# APOB (Apolipoprotein B-100) in Homo sapiens (entries 1 to 180 of 361)

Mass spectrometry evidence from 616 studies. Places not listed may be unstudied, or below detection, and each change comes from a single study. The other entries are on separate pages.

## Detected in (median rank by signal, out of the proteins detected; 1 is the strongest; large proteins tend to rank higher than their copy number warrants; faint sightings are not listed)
• carotid atherosclerotic plaque [rank 4 of 3000 (2 studies)]
• pleura [rank 12 of 5500 (1 study)]
• exhaled breath condensate [rank 3 of 270 (1 study)]
• exhaled breath condensate (Homo sapiens with Mycobacterium tuberculosis) [rank 3 of 240 (1 study)]
• synovial membrane [rank 18 of 7000 (1 study)]
• wound fluid [rank 7 of 750 (1 study)]
• intervertebral disc [rank 10 of 1400 (1 study)]
• mural thrombus [rank 15 of 1700 (1 study)]
• lymph node perfusate [rank 21 of 1500 (1 study)]
• intervertebral disc (Homo sapiens with Mycobacterium tuberculosis) [rank 21 of 1400 (1 study)]
• mitral valve [rank 26 of 1900 (2 studies, 3 to 50)]
• cord blood plasma [rank 10 of 150 (1 study)]
• stool [rank 16 of 370 (1 study)]
• blood [rank 26 of 950 (3 studies, 8 to 59)]
• uterine fluid [rank 45 of 2400 (1 study)]
• aortic valve [rank 67 of 3800 (1 study)]
• bile [rank 50 of 2000 (2 studies, 44 to 56)]
• surgical drain fluid [rank 47 of 1700 (1 study)]
• gingival crevicular fluid (Homo sapiens with microbial community) [rank 63 of 2500 (1 study)]
• hepatocyte spheroids [rank 79 of 3200 (3 studies, 50 to 340)]
• drain fluid [rank 54 of 1500 (1 study)]
• kidney tubulointerstitium [rank 120 of 6800 (1 study)]
• synovial fluid [rank 26 of 310 (3 studies, 13 to 37)]
• skin [rank 80 of 2900 (13 studies, middle half 61 to 210)]
• kidney stone [rank 33 of 400 (1 study)]
• blood serum [rank 30 of 310 (38 studies, middle half 16 to 41)]
• sputum [rank 59 of 960 (3 studies, 20 to 390)]
• mammary gland [rank 60 of 950 (1 study)]
• cerebrospinal fluid (Homo sapiens with Streptococcus pneumoniae) [rank 25 of 160 (1 study)]
• liver perfusate [rank 26 of 170 (1 study)]
• blood plasma [rank 35 of 310 (80 studies, middle half 23 to 46)]
• infrarenal aorta [rank 97 of 2300 (1 study)]
• jaw bone [rank 28 of 190 (1 study)]
• vertebral bone marrow [rank 60 of 760 (1 study)]
• visceral adipose tissue [rank 100 of 2300 (3 studies, 94 to 240)]
• carotid artery [rank 76 of 1200 (2 studies, 46 to 110)]
• femoral artery [rank 130 of 3600 (1 study)]
• breast [rank 110 of 2300 (6 studies, 78 to 480)]
• sural nerve [rank 69 of 920 (1 study)]
• adrenal medulla [rank 120 of 2400 (1 study)]
• blood plasma (Homo sapiens with Severe acute respiratory syndrome coronavirus 2) [rank 42 of 290 (1 study)]
• cerebral thrombus [rank 57 of 530 (1 study)]
• craniopharyngioma [rank 150 of 3600 (1 study)]
• meninges [rank 140 of 2800 (2 studies, 24 to 250)]
• metastatic pancreatic ductal adenocarcinoma tumor [rank 230 of 7000 (1 study)]
• right atrial appendage [rank 170 of 3900 (1 study)]
• seroma fluid [rank 43 of 210 (1 study)]
• skull bone marrow [rank 200 of 4300 (1 study)]
• sonicate fluid [rank 130 of 1900 (2 studies, 19 to 250)]
• platelet-rich fibrin [rank 42 of 180 (1 study)]
• pancreatic tumor [rank 230 of 5100 (4 studies, 140 to 600)]
• thrombus [rank 130 of 1800 (2 studies, 120 to 150)]
• ovarian carcinoma [rank 220 of 4400 (1 study)]
• CD4+CCR6+ T cells [rank 230 of 5000 (1 study)]
• pancreatic stroma [rank 150 of 2000 (1 study)]
• pancreatic tumor stroma [rank 150 of 1900 (1 study)]
• uterosacral ligament [rank 100 of 870 (1 study)]
• peritoneum [rank 62 of 320 (1 study)]
• nasal secretions [rank 130 of 1400 (1 study)]
• skull [rank 230 of 4200 (2 studies, 190 to 270)]
• paraganglioma [rank 220 of 3500 (1 study)]
• cerebellar cortex [rank 110 of 790 (1 study)]
• thyroid gland [rank 250 of 4100 (2 studies, 150 to 350)]
• infected red blood cells (Plasmodium falciparum with Homo sapiens) [rank 170 of 1900 (1 study)]
• jejunum [rank 51 of 160 (1 study)]
• colon submucosa/wall [rank 220 of 3000 (1 study)]
• coronary artery [rank 120 of 880 (1 study)]
• pancreatic neuroendocrine neoplasm [rank 340 of 7000 (1 study)]
• soleus muscle [rank 260 of 3600 (1 study)]
• right atrium [rank 310 of 5200 (2 studies, 220 to 410)]
• ileum [rank 260 of 3500 (1 study)]
• colon mucosa [rank 280 of 3700 (4 studies, 180 to 310)]
• muscle-tendon tissue [rank 250 of 3000 (1 study)]
• nasal mucosa [rank 230 of 2400 (2 studies, 39 to 420)]
• left atrium [rank 350 of 5300 (1 study)]
• liver microtissues [rank 180 of 1300 (1 study)]
• tumor [rank 390 of 6200 (1 study)]
• left atrial appendage [rank 230 of 2200 (1 study)]
• fibroblastic foci [rank 260 of 2700 (1 study)]
• liver metastasis [rank 430 of 7000 (1 study)]
• vertebra bone marrow [rank 400 of 5400 (1 study)]
• gingiva [rank 220 of 1400 (1 study)]
• pelvis bone marrow [rank 430 of 5500 (1 study)]
• liver spheroids [rank 360 of 3700 (2 studies, 33 to 680)]
• dorsal subventricular zone [rank 160 of 770 (1 study)]
• subcutaneous adipose tissue [rank 330 of 3100 (4 studies, 88 to 870)]
• vertebra [rank 460 of 5700 (1 study)]
• abdominal aorta [rank 150 of 600 (1 study)]
• adrenal gland [rank 490 of 6300 (3 studies, 410 to 620)]
• pelvis [rank 460 of 5400 (1 study)]
• bile duct [rank 430 of 4600 (1 study)]
• bronchoalveolar lavage fluid [rank 280 of 1800 (5 studies, 150 to 490)]
• thyroid [rank 300 of 1900 (3 studies, 300 to 1400)]
• metastatic tumor [rank 310 of 2100 (1 study)]
• esophagus [rank 370 of 2800 (6 studies, 80 to 1200)]
• colon [rank 480 of 4300 (8 studies, middle half 300 to 630)]
• breast tumor [rank 420 of 3200 (7 studies, 130 to 2000)]
• saliva (microbial community with Homo sapiens) [rank 260 of 1200 (2 studies, 190 to 330)]
• intermediate monocytes [rank 480 of 4100 (1 study)]
• kidney perfusate [rank 130 of 310 (1 study)]
• meningioma [rank 300 of 1600 (2 studies, 120 to 490)]
• peripheral nerve [rank 160 of 450 (1 study)]
• liver [rank 520 of 4700 (21 studies, middle half 180 to 680)]
• breast milk [rank 170 of 460 (1 study)]
• lung [rank 430 of 3100 (11 studies, middle half 240 to 600)]
• platelets [rank 450 of 3300 (6 studies, 220 to 1300)]
• skeletal muscle [rank 360 of 2100 (13 studies, middle half 200 to 1300)]
• head and neck squamous cell carcinoma tumor [rank 770 of 9200 (1 study)]
• dermis [rank 390 of 2300 (3 studies, 190 to 470)]
• cerebrospinal fluid [rank 220 of 740 (24 studies, middle half 170 to 330)]
• glioblastoma [rank 400 of 2300 (3 studies, 120 to 940)]
• kidney tubules [rank 590 of 5000 (1 study)]
• lung tumor [rank 640 of 5700 (4 studies, 27 to 1500)]
• saliva [rank 230 of 740 (5 studies, 97 to 300)]
• melanoma [rank 660 of 6100 (2 studies, 110 to 1200)]
• gingival crevicular fluid [rank 260 of 880 (1 study)]
• thoracic aorta [rank 710 of 6800 (1 study)]
• amniotic fluid [rank 370 of 1700 (2 studies, 170 to 570)]
• ovarian tumor [rank 770 of 7300 (3 studies, 190 to 800)]
• olfactory mucosa [rank 520 of 3300 (1 study)]
• blood platelets [rank 460 of 2600 (2 studies, 230 to 700)]
• dermal interstitial fluid [rank 280 of 900 (1 study)]
• anterior lens capsule [rank 690 of 5500 (1 study)]
• oral squamous cell carcinoma [rank 660 of 4600 (1 study)]
• follicular fluid [rank 300 of 980 (1 study)]
• heart left ventricle [rank 630 of 4000 (4 studies, 210 to 980)]
• feces [rank 250 of 610 (1 study)]
• tumor interstitial fluid [rank 370 of 1400 (2 studies, 220 to 530)]
• trigeminal ganglion [rank 480 of 2300 (1 study)]
• esophageal epithelium [rank 500 of 2500 (1 study)]
• red blood cells [rank 310 of 930 (1 study)]
• glomeruli [rank 410 of 1600 (3 studies, 350 to 620)]
• brain [rank 780 of 5700 (2 studies, 500 to 1100)]
• hepatic stellate cells [rank 840 of 6400 (1 study)]
• urinary bladder [rank 720 of 4600 (1 study)]
• glioblastoma tumor [rank 600 of 3100 (1 study)]
• medulloblastoma [rank 960 of 7700 (2 studies, 940 to 980)]
• left ventricle myocardium [rank 580 of 2700 (2 studies, 300 to 850)]
• medulloblastoma tumor [rank 1000 of 8300 (1 study)]
• white matter [rank 720 of 4000 (2 studies, 690 to 750)]
• hepatocytes [rank 680 of 3500 (7 studies, 280 to 2300)]
• appendix [rank 520 of 2000 (1 study)]
• kidney [rank 740 of 3900 (5 studies, 550 to 2800)]
• prefrontal cortex [rank 1100 of 8500 (1 study)]
• pancreatic tumor epithelium [rank 680 of 3200 (1 study)]
• arterial media [rank 320 of 670 (1 study)]
• lung adenocarcinoma [rank 880 of 4800 (2 studies, 110 to 1700)]
• urine [rank 440 of 1200 (4 studies, 140 to 1400)]
• outer annulus fibrosus [rank 510 of 1500 (1 study)]
• skeletal muscle fibers [rank 640 of 2200 (7 studies, 67 to 1700)]
• intestine [rank 650 of 2200 (1 study)]
• Burkitt lymphoma tumor [rank 1000 of 4900 (1 study)]
• anus [rank 750 of 2600 (1 study)]
• vitreous humor [rank 370 of 640 (1 study)]
• exocrine pancreas parenchyma [rank 740 of 2500 (1 study)]
• frontal lobe [rank 820 of 3000 (1 study)]
• blood neutrophils [rank 820 of 3000 (4 studies, 500 to 1500)]
• glomerulus [rank 650 of 1800 (4 studies, 80 to 750)]
• bronchoalveolar lavage fluid (Homo sapiens with Severe acute respiratory syndrome coronavirus 2) [rank 420 of 720 (1 study)]
• ileal surface epithelium [rank 510 of 1100 (1 study)]
• left ventricle [rank 1100 of 5000 (5 studies, 540 to 2400)]
• tear fluid [rank 890 of 3000 (5 studies, 44 to 1600)]
• occipital artery [rank 1100 of 4200 (1 study)]
• temporal artery [rank 1100 of 4200 (1 study)]
• myocardium [rank 910 of 2800 (1 study)]
• lymph node [rank 770 of 2000 (1 study)]
• aqueous humor [rank 480 of 780 (3 studies, 250 to 1200)]
• high-grade glioma [rank 1000 of 3500 (2 studies, 130 to 1900)]
• kidney cortex [rank 1200 of 4600 (2 studies, 470 to 1900)]
• colorectal tumor [rank 1100 of 4000 (5 studies, 310 to 1500)]
• terminal ileum [rank 710 of 1500 (1 study)]
• primary hepatocytes [rank 1300 of 5400 (2 studies, 1100 to 1600)]
• oral squamous cell carcinoma tissue [rank 760 of 1700 (1 study)]
• diffuse intrinsic pontine glioma cells [rank 970 of 2600 (1 study)]
• spleen [rank 1100 of 3200 (1 study)]
• epithelium overlying fibroblastic foci [rank 1000 of 2500 (1 study)]
• right ventricle myocardium [rank 1000 of 2600 (1 study)]
• tonsil [rank 1200 of 3600 (2 studies, 340 to 2100)]
• type 2 skeletal muscle fibers [rank 950 of 1900 (1 study)]
• seminal vesicle [rank 930 of 1800 (1 study)]